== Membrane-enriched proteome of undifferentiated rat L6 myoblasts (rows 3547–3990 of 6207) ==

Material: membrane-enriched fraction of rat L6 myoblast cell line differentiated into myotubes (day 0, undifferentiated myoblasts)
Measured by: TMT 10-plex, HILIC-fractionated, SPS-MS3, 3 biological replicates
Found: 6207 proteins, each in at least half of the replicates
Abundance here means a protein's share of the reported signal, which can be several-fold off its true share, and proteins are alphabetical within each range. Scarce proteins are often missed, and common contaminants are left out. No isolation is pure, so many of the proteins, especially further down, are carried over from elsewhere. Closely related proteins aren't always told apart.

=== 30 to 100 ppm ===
Gene	Protein
A0A0G2JY70	Uncharacterized protein
Aak1	Isoform of P0C1X8, AP2-associated protein kinase 1
Abcg3l3	Isoform of D4A896, Protein Abcg3l3
Acad8	Protein Acad8
Acin1	Protein Acin1
Acot2	Acyl-coenzyme A thioesterase 2, mitochondrial
Acp1	Isoform of P41498, Low molecular weight phosphotyrosine protein phosphatase
Actr8	ARP8 actin-related protein 8 homolog (S. cerevisiae) (Predicted), isoform CRA_a
Add1	Isoform of Q63028, Adducin 1 (Alpha), isoform CRA_b
Aebp1	Adipocyte enhancer-binding protein 1
Aga	N(4)-(Beta-N-acetylglucosaminyl)-L-asparaginase
Agap3	Protein Agap3
Ahdc1	Protein Ahdc1
Akap11	Isoform of Q62924, A-kinase anchor protein 11
Akap8	Isoform of Q63014, A kinase (PRKA) anchor protein 8
Angptl2	Angiopoietin-like 2
Anp32e	Acidic leucine-rich nuclear phosphoprotein 32 family member E
Ap3s1	Adaptor-related protein complex 3, sigma 1 subunit (Predicted), isoform CRA_a
Arhgef10	Protein Arhgef10
Arhgef7	Isoform of O55043, Rho guanine nucleotide exchange factor 7
Arid1a	Protein Arid1a
Arid1b	Protein Arid1b
Arl10	ADP-ribosylation factor-like 10
Arl8a	Protein Arl8a
Armc8	Protein Armc8
Armt1	Damage-control phosphatase ARMT1
Arpc1a	Actin-related protein 2/3 complex subunit 1A
Arpc5l	Isoform of A1L108, Actin-related protein 2/3 complex subunit 5
Arsa	Arylsulfatase A
Asap2	Protein Asap2
Ash1l	Histone-lysine N-methyltransferase
Ash2l	Protein Ash2l
Atad2	Protein Atad2
Atg3	Ubiquitin-like-conjugating enzyme ATG3
Atm	Ataxia telangiectasia mutated homolog (Human) (Mapped), isoform CRA_a
Atp5d	Isoform of P35434, ATP synthase subunit delta, mitochondrial
Atp5me	ATP synthase F(0) complex subunit e, mitochondrial
Atp6v1f	V-type proton ATPase subunit F
Avpr1a	Vasopressin V1a receptor
B3galnt2	Protein B3galnt2
Babam1	BRISC and BRCA1-A complex member 1
Babam2	BRISC and BRCA1-A complex member 2
Bcas2	Breast carcinoma amplified sequence 2
Bckdhb	Isoform of P35738, 2-oxoisovalerate dehydrogenase subunit beta, mitochondrial
Becn1	Beclin-1
Brd4	Protein Brd4
Btbd1	BTB (POZ) domain containing 1
Btla	Isoform of Q6PNM1, B- and T-lymphocyte attenuator
Calcoco1	Isoform of Q66HR5, Calcium-binding and coiled-coil domain-containing protein 1
Casp3	Caspase-3
Cast	Isoform of P27321, Calpastatin
Cc2d1b	Coiled-coil and C2 domain-containing protein 1B
Ccdc6	Protein Ccdc6
Ccdc88a	Protein Ccdc88a
Ccnd3	Isoform of P48961, Ccnd3 protein
Ccnl1	Cyclin-L1
Ccs	Isoform of Q9JK72, Copper chaperone for superoxide dismutase
Cdc42se1	CDC42 small effector protein 1
Cdc73	Isoform of Q4V8C8, Parafibromin
Cdkal1	Protein Cdkal1
Cdv3	Isoform of Q5XIM5, Protein CDV3 homolog
Cfl2	Cofilin 2, muscle (Predicted), isoform CRA_b
Cgrrf1	Isoform of P97587, Cell growth regulator with RING finger domain protein 1
Chid1	Isoform of A0JPQ9, Cc1-9
Chmp1a	Protein Chmp1a
Chrd	Chordin
Chtf18	Protein Chtf18
Ciapin1	Anamorsin
Ckm	Isoform of P00564, Creatine kinase M-type
Clcn2	Chloride channel protein 2
Cldnd1	Claudin domain containing 1, isoform CRA_b
Cln6	Protein Cln6
Clta	Clathrin light chain A
Cltb	Clathrin light chain B
Cnnm4	Metal transporter CNNM4
Cnpy4	Canopy 4 homolog (Zebrafish)
Cnst	Protein Cnst
Col4a3bp	Procollagen, type IV, alpha 3 (Goodpasture antigen) binding protein (Predicted), isoform CRA_a
Commd3	COMM domain-containing protein 3
Cops8	COP9 signalosome complex subunit 8
Coro7	Isoform of O35828, Coronin
Cpox	Oxygen-dependent coproporphyrinogen-III oxidase, mitochondrial
Creb3l2	Cyclic AMP-responsive element-binding protein 3-like protein 2
Cryl1	Lambda-crystallin homolog
Csnk1g1	Isoform of Q62761, Casein kinase I isoform gamma-1
Csnk1g2	Casein kinase I isoform gamma-2
Csnk2a2	Casein kinase 2, alpha prime polypeptide
Cstf2	Isoform of A0A0G2K6F9, Protein Cstf2
Ctsh	Isoform of P00786, Pro-cathepsin H
Cul7	Isoform of D3ZEF4, Cullin-7
Cyb5a	Cytochrome b5
Cyld	Ubiquitin carboxyl-terminal hydrolase CYLD
D3Z874	Uncharacterized protein
Dcaf13	Protein Dcaf13
Dcun1d1	DCN1-like protein
Ddx28	DEAD (Asp-Glu-Ala-Asp) box polypeptide 28 (Predicted)
Decr1	Isoform of Q64591, 2,4-dienoyl CoA reductase 1, mitochondrial, isoform CRA_a
Derpc	Decreased expression in renal and prostate cancer protein
Dlg4	Disks large homolog 4
Dnajb2	LOC689593 protein
Dnajc8	Isoform of Q642C0, DnaJ homolog subfamily C member 8
Dpp8	Dipeptidylpeptidase 8 (Predicted), isoform CRA_a
Eef1e1	Eukaryotic translation elongation factor 1 epsilon 1
Efhd2	EF-hand domain-containing protein D2
Eif2ak4	eIF-2-alpha kinase GCN2
Eif2b2	Isoform of Q62818, Translation initiation factor eIF-2B subunit beta
Eif2s3y	Eukaryotic translation initiation factor 2 subunit 3, Y-linked
Eif6	Isoform of Q3KRD8, Eukaryotic translation initiation factor 6
Eloa	Elongin-A
Eml1	Echinoderm microtubule-associated protein-like 1
Epb41l4a	Erythrocyte protein band 4.1-like 4a
Ercc2	Protein Ercc2
Ercc3	General transcription and DNA repair factor IIH helicase/translocase subunit XPB
Evc2	Ellis van Creveld syndrome 2 homolog (Human) (Predicted)
Fam172a	Protein Fam172a
Fam177a1	Protein Fam177a1
Fam219a	Protein Fam219a
Fam219b	Protein Fam219b
Fam45a	Protein Fam45a
Fancd2	Isoform of Q6IV68, Fanconi anemia group D2 protein homolog
Fbln5	Fibulin-5
Fbxo22	F-box protein 22
Fbxw8	F-box/WD repeat-containing protein 8
Fcho2	F-BAR domain only protein 2
Fkbp1a	Peptidyl-prolyl cis-trans isomerase FKBP1A
Fkrp	Fukutin related protein
Fn3krp	Fructosamine-3-kinase-related protein
Gabbr2	Gamma-aminobutyric acid type B receptor subunit 2
Gabpa	GA repeat binding protein, alpha (Predicted)
Gadd45gip1	Large ribosomal subunit protein mL64
Galnt12	Polypeptide N-acetylgalactosaminyltransferase
Gemin2	Gem-associated protein 2
Get4	Protein Get4
Gfer	FAD-linked sulfhydryl oxidase ALR
Gfm2	Isoform of Q5BJP6, Ribosome-releasing factor 2, mitochondrial
Gla	Protein Gla
Glt8d2	Protein Glt8d2
Gmds	GDP-mannose 4, 6-dehydratase
Gmfb	Glia maturation factor beta
Gna12	Isoform of Q63210, Guanine nucleotide binding protein alpha 12
Gnb4	Guanine nucleotide-binding protein subunit beta-4
Gnl3l	Protein Gnl3l
Grk6	Isoform of P97711, G protein-coupled receptor kinase 6
Gsr	Isoform of P70619, Glutathione reductase
Gtf2b	Transcription initiation factor IIB
Gtpbp1	GTP-binding protein 1
Hcfc2	Host cell factor 2
Hdhd2	Isoform of Q6AYR6, Haloacid dehalogenase-like hydrolase domain-containing protein 2
Heatr3	Protein Heatr3
Herpud1	Homocysteine-inducible, endoplasmic reticulum stress-inducible, ubiquitin-like domain member 1
Hexim1	Protein HEXIM1
Hibch	3-hydroxyisobutyryl-CoA hydrolase, mitochondrial
Hnrnph2	Heterogeneous nuclear ribonucleoprotein H2
Hrc	Histidine rich calcium binding protein, isoform CRA_b
Hs6st1	Heparan sulfate 6-O-sulfotransferase 1 (Predicted)
Htatsf1	HIV TAT specific factor 1 (Predicted)
Icoslg	Protein Icoslg
Impact	Protein IMPACT
Ints7	Protein Ints7
Isca1	Isoform of Q80W96, Iron-sulfur cluster assembly 1 homolog, mitochondrial
Isg20l2	Interferon-stimulated 20 kDa exonuclease-like 2
Itsn2	Protein Itsn2
Kat7	Histone acetyltransferase KAT7
Klhl22	Isoform of D3ZZC3, Kelch-like protein 22
Krit1	Protein Krit1
Lamtor4	Protein Lamtor4
Ldah	Lipid droplet-associated hydrolase
Ldb3	Protein Ldb3
Ldlrad3	Protein Ldlrad3
Leprot	Leptin receptor gene-related protein
Lin7c	Protein lin-7 homolog C
Lix1l	LIX1-like protein
Lmbrd1	Lysosomal cobalamin transport escort protein LMBD1
LOC100360647	Isoform of Q05474, 40S ribosomal protein S30
LOC100360750	Protein LOC100360750
LOC100911196	Protein LOC100911196
LOC100912478	Vacuolar ATPase assembly integral membrane protein Vma21
LOC100912534	Protein LOC100912534
Lpar1	Lysophosphatidic acid receptor 1
Lrrfip2	Leucine-rich repeat flightless-interacting protein 2
Lrrn4cl	Protein Lrrn4cl
Lsm12	Protein Lsm12
Lsm4	LSM4 homolog, U6 small nuclear RNA associated (S. cerevisiae) (Predicted), isoform CRA_a
Luc7l3	Protein Luc7l3
Map2k3	Map2k3 protein
Mapk8	Isoform of P49185, Mitogen-activated protein kinase
Mapre1	Microtubule-associated protein RP/EB family member 1
Mcts1	Malignant T-cell-amplified sequence 1
Mdfic	MyoD family inhibitor domain containing (Predicted), isoform CRA_a
Med12	Protein Med12
Med23	Isoform of Q5EB59, Mediator of RNA polymerase II transcription subunit 23
Men1	Menin
Mgat4b	Mgat4b protein
Mib1	Protein Mib1
Micu2	Isoform of Q99P63, Calcium uptake protein 2, mitochondrial
Mill1	MHC class I-like protein MILL1
Mrpl21	Mitochondrial ribosomal protein L21 (Predicted), isoform CRA_a
Mrpl23	Large ribosomal subunit protein uL23m
Mrpl34	Ribosomal protein L34
Mrps11	Protein Mrps11
Mrps12	Mitochondrial ribosomal protein S12 (Predicted)
Mrps16	Protein Mrps16
Mrps23	Mitochondrial ribosomal protein S23 (Predicted), isoform CRA_b
Mt-co2	Cytochrome c oxidase subunit 2
Mtmr1	Protein Mtmr1
Mtss1l	Protein Mtss1l
Mtx3	Protein Mtx3
Mut	Protein Mut
Myd88	Myeloid differentiation primary response protein MyD88
Myom1	Protein Myom1
Naa10	Protein Naa10
Nagk	N-acetyl-D-glucosamine kinase
Nav1	Protein Nav1
Nbr1	Isoform of Q501R9, Neighbor of Brca1 gene 1, isoform CRA_a
Ncald	Neurocalcin-delta
Ncs1	Neuronal calcium sensor 1
Ndufab1	Acyl carrier protein
Necap2	Adaptin ear-binding coat-associated protein 2
Nedd4l	Protein Nedd4l
Nelfb	Protein Nelfb
Nfic	Nuclear factor 1
Nhs	Protein Nhs
Nifk	MKI67 FHA domain-interacting nucleolar phosphoprotein
Nipa1	Protein Nipa1
Nipsnap3b	Nipsnap homolog 3A (C. elegans)
Nit1	Deaminated glutathione amidase
Nmd3	Protein Nmd3
Nt5c2	Cytosolic purine 5'-nucleotidase
Nudcd3	Protein Nudcd3
Nup54	Nuclear pore complex protein Nup54
Oaf	Out at first protein homolog
Olfml2a	Protein Olfml2a
Oplah	5-oxoprolinase
Orai1	Calcium release-activated calcium channel protein 1
Otud3	Protein Otud3
Otud4	Protein Otud4
Otud7b	Protein Otud7b
P3h4	Endoplasmic reticulum protein SC65
Paf1	RNA polymerase II-associated factor 1 homolog
Pafah1b3	Platelet-activating factor acetylhydrolase IB subunit alpha1
Pak4	Non-specific serine/threonine protein kinase
Park7	Isoform of O88767, Park7 protein
Pc	Isoform of P52873, Pyruvate carboxylase, mitochondrial
Pcdhgb6	Protein Pcdhgb6
Pcid2	Protein Pcid2
Pde12	2',5'-phosphodiesterase 12
Pdia5	Protein disulfide-isomerase A5
Pecr	Isoform of Q9WVK3, Peroxisomal trans-2-enoyl-CoA reductase
Peg3	Protein phosphatase 1 regulatory subunit 15A
Pfdn1	Prefoldin 1 (Predicted)
Pfdn4	Prefoldin subunit 4
Pfdn5	Prefoldin 5 (Predicted), isoform CRA_a
Pgp	Glycerol-3-phosphate phosphatase
Pid1	Isoform of F7EZF5, Protein Pid1
Pigq	Phosphatidylinositol glycan anchor biosynthesis, class Q
Pik3c2a	Phosphatidylinositol 3-kinase, C2 domain containing, alpha polypeptide (Predicted), isoform CRA_a
Pik3ca	Phosphatidylinositol 4,5-bisphosphate 3-kinase catalytic subunit alpha isoform
Plpp6	Polyisoprenoid diphosphate/phosphate phosphohydrolase PLPP6
Plscr1	Isoform of P58195, Phospholipid scramblase 1
Plscr3	Phospholipid scramblase 3
Podnl1	Protein Podnl1
Pole	DNA polymerase
Polr2c	Polymerase (RNA) II (DNA directed) polypeptide C, 33kDa
Ppa1	Isoform of A0A0G2JUD2, Protein Sar1a
Ppp1cb	Serine/threonine-protein phosphatase PP1-beta catalytic subunit
Ppp1r18	Protein Ppp1r18
Ppp1r8	Protein Ppp1r8
Ppp3r1	Calcineurin subunit B type 1
Ppp5c	Serine/threonine-protein phosphatase 5
Ppwd1	Peptidylprolyl isomerase domain and WD repeat containing 1 (Predicted)
Prim2	DNA primase large subunit
Prkcd	Protein kinase C delta type
Prune1	Exopolyphosphatase PRUNE1
Psmb9	Isoform of P28077, Proteasome subunit beta type
Psmd14	Proteasome (Prosome, macropain) 26S subunit, non-ATPase, 14
Ptp4a1	Protein tyrosine phosphatase type IVA 1
Ptpn2	Tyrosine-protein phosphatase non-receptor type 2
Pum2	Protein Pum2
Pxk	PX domain-containing protein kinase-like protein
Pxn	Isoform of Q66H76, Myocardial ischemic preconditioning associated protein 7
Pycr3	Pyrroline-5-carboxylate reductase 3
Q642A4	UPF0598 protein C8orf82 homolog
Rab27b	Ras-related protein Rab-27B
Rab8a	Isoform of P35280, RAB8
Rabep2	Isoform of Q62835, Rab GTPase-binding effector protein 2
Rabgef1	Protein Rabgef1
Raf1	Isoform of P11345, Protein kinase C
Ranbp9	Protein Ranbp9
Rap2a	Protein Rap2a
Rbfox2	Isoform of A1A5R1, RNA binding protein fox-1 homolog
Rbm10	Isoform of P70501, RNA binding motif protein 10, isoform CRA_a
Rbm33	Protein Rbm33
Rbm45	Isoform of Q8CFD1, Developmentally regulated RNA-binding protein 1
Rcl1	Isoform of Q7TQ76, Methylosome subunit pICln
Rcn3	Protein Rcn3
Rdh13	Protein Rdh13
Reep2	Receptor expression-enhancing protein
Reps1	Protein Reps1
Retreg2	Reticulophagy regulator 2
Rfng	Beta-1,3-N-acetylglucosaminyltransferase radical fringe
RGD1310429	Protein RGD1310429
RGD1560455	Protein RGD1560455
RGD1561590	Protein RGD1561590
RGD1565536	Protein RGD1565536
Rhbdd1	Rhomboid-related protein 4
Rmdn2	Regulator of microtubule dynamics protein 2
Rpf1	Isoform of Q5RJS9, Ribosome production factor 1
Rpl22	Large ribosomal subunit protein eL22
Rps21	Small ribosomal subunit protein eS21
S100a16	Protein S100a16
S1pr2	Sphingosine 1-phosphate receptor 2
Safb2	Protein Safb2
Sardh	Isoform of Q64380, RCG45398
Sars2	Protein Sars2
Scaf4	SR-related and CTD-associated factor 4
Selenof	Selenoprotein F
Sema3e	Protein Sema3e
Senp7	Sentrin-specific protease 7
Septin9	Septin-9
Serpinb6	Protein Serpinb6
Serpine1	Plasminogen activator inhibitor 1
Sestd1	Protein Sestd1
Sh3bgrl	SH3 domain-binding glutamic acid-rich-like protein
Shisa2	Protein Shisa2
Sil1	Nucleotide exchange factor SIL1
Skic8	Superkiller complex protein 8
Slc11a2	Natural resistance-associated macrophage protein 2
Slc17a5	Sialin
Slc24a3	Sodium/potassium/calcium exchanger 3
Slc25a28	Protein Slc25a28
Slc25a29	Mitochondrial basic amino acids transporter
Slc25a46	Mitochondrial outer membrane protein SLC25A46
Slc26a11	Protein Slc26a11
Smarca2	Protein Smarca2
Smarce1	SWI/SNF-related matrix-associated actin-dependent regulator of chromatin subfamily E member 1
Smg5	Protein Smg5
Smim12	Small integral membrane protein 12
Smim13	Small integral membrane protein 13
Smn1	Survival motor neuron protein
Snip1	Smad nuclear interacting protein 1
Snrpn	Small nuclear ribonucleoprotein-associated protein N
Snx8	Protein Snx8
Son	Protein Son
Sorcs2	Protein Sorcs2
Sppl2b	Signal peptide peptidase-like 2B
Sppl3	Protein Sppl3
Spry2	Protein Spry2
Srbd1	Protein Srbd1
Srl	5-hydroxytryptamine receptor 2B
Srsf4	Protein Srsf4
Ssbp1	Single-stranded DNA-binding protein, mitochondrial
St7	Suppressor of tumorigenicity 7 protein
Stambp	STAM-binding protein
Stk24	Serine/threonine-protein kinase 24
Stk25	Protein Stk25
Stk3	Isoform of O54748, Serine/threonine kinase 3 (STE20 homolog, yeast)
Stxbp5	Syntaxin-binding protein 5
Suco	Isoform of Q710E6, SUN domain-containing ossification factor
Sumf1	Protein Sumf1
Sumo1	Small ubiquitin-related modifier 1
Synj1	Isoform of Q62910, Synaptojanin-1
Synm	Protein Synm
Tab1	Protein Tab1
Tacc2	Protein Tacc2
Taf6l	Protein Taf6l
Taok3	Serine/threonine-protein kinase TAO3
Tars2	Threonine--tRNA ligase, mitochondrial
Taz	Protein Taz
Tbc1d10a	Potential RabGAP
Tbc1d2	TBC1 domain family member 2A
Tbce	Isoform of Q5FVQ9, Tubulin-specific chaperone E
Tbl1xr1	Protein Tbl1xr1
Tcof1	Protein Tcof1
Tctn2	Tectonic-2
Tfg	Protein Tfg
Tgfb2	Isoform of Q07257, Transforming growth factor beta-2
Thumpd3	Protein Thumpd3
Tial1	Protein Tial1
Tiam1	Protein Tiam1
Tiprl	TIP41-like protein
Tm7sf3	Transmembrane 7 superfamily member 3
Tmem106c	Transmembrane protein 106C
Tmem120b	Protein Tmem120b
Tmem158	Transmembrane protein 158
Tmem177	Transmembrane protein 177
Tmem182	Protein Tmem182
Tmem208	Protein Tmem208
Tmem242	Transmembrane protein 242
Tmem256	Protein Tmem256
Tmem39b	Transmembrane protein 39B
Tmem50a	Protein Tmem50a
Tmem68	Protein Tmem68
Tmem98	Transmembrane protein 98
Tnnc1	Cardiac troponin C
Tollip	Toll-interacting protein
Tom1l2	Protein Tom1l2
Trappc11	Protein Trappc11
Trappc3	Trafficking protein particle complex subunit 3
Trim47	Protein Trim47
Trip10	Isoform of P97531, Cdc42-interacting protein 4
Trip13	Pachytene checkpoint protein 2 homolog
Trmt10a	Isoform of Q4KLI2, tRNA methyltransferase 10 homolog A
Trmt5	Isoform of A0A0G2JU45, tRNA (guanine(37)-N1)-methyltransferase
Tsc2	Isoform of P49816, Tuberin
Tsfm	Elongation factor Ts, mitochondrial
Tsnax	Translin-associated protein X
Tspan4	Tetraspanin
Ttc27	Protein Ttc27
Txn	Thioredoxin
Tyk2	Tyrosine-protein kinase
Uba3	NEDD8-activating enzyme E1 catalytic subunit
Ube2i	SUMO-conjugating enzyme UBC9
Ube2z	Ubiquitin-conjugating enzyme E2 Z
Ubl3	Ubiquitin-like protein 3
Ubqln1	Ubiquilin-1
Ubqln4	Protein Ubqln4
Unc119b	Isoform of Q5FVQ4, Malectin
Uqcr10	Protein Uqcr10
Usp13	Protein Usp13
Usp15	Isoform of Q9R085, Ubiquitin carboxyl-terminal hydrolase 15
Utp15	U3 small nucleolar RNA-associated protein 15 homolog
Vps16	Protein Vps16
Vps18	Protein Vps18
Vps39	Isoform of A0A0G2KA50, Protein Vps39
Vps4b	Protein Vps4b
Vps50	Syndetin
Vps52	Vacuolar protein sorting-associated protein 52 homolog
Vps8	Protein Vps8
Vrk1	Protein Vrk1
Vta1	Protein Vta1
Wasf2	Protein Wasf2
Wbp11	WW domain-binding protein 11
Wbscr22	Protein Wbscr22
Wdfy1	Protein Wdfy1
Wdr18	Isoform of Q499N3, RCG29171, isoform CRA_a
Wdr36	Protein Wdr36
Wdr41	Protein Wdr41
Whsc1l1	Histone-lysine N-methyltransferase
Wwp2	E3 ubiquitin-protein ligase
Zc3h18	Zinc finger CCCH domain-containing protein 18
Zc3h3	Protein Zc3h3
Zc3h4	Protein Zc3h4
Zfp593	Protein Zfp593
Znhit6	Protein Znhit6